Title: Phosphoinositide phospholipase C (Plcl2), Rattus norvegicus

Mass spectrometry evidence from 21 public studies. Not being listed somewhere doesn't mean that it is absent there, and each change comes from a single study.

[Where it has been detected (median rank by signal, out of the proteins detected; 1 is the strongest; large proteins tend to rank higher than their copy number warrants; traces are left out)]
  INS-1E cells  no. 2100 of 10000 (1 study)
  spinal cord  no. 1800 of 6700 (2 studies, 1700 to 1900)
  medial prefrontal cortex  no. 1500 of 4500 (1 study)
  frontal cortex  no. 1800 of 5800 (2 studies, 1700 to 1900)
  nucleus accumbens  no. 1900 of 5900 (2 studies, 1700 to 2200)
  cerebellum molecular layer  no. 1900 of 5100 (1 study)
  brain  no. 2200 of 5700 (2 studies, 2100 to 2400)
  hippocampus  no. 2000 of 4800 (7 studies, 670 to 2800)
  neocortex  no. 2000 of 3300 (1 study)
  medial amygdala  no. 2500 of 4500 (1 study)
  cerebellar white matter  no. 2600 of 4900 (1 study)
  neurointermediate lobe of pituitary  no. 3300 of 7400 (2 studies, 3200 to 3300)
  cerebral cortex  no. 2400 of 3900 (1 study)

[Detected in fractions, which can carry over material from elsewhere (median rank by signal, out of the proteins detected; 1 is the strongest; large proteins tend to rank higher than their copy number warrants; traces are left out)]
  INS-1E cells, cytoplasm  no. 900 of 6800 (1 study)
  frontal cortex, synaptosomes  no. 1700 of 6700 (1 study)

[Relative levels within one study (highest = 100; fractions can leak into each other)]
  fractions of INS-1E cells: cytoplasm 100, whole 27, membranes 8, nucleus 4

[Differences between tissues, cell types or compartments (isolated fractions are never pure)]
  Rattus norvegicus INS-1E cells | cytoplasm vs total lysate | 2.7× higher (n=3)
  Rattus norvegicus INS-1E cells | membrane fraction vs total lysate | 4.1× lower (n=3)
  Rattus norvegicus INS-1E cells | nucleus vs total lysate | 7.9× lower (n=3)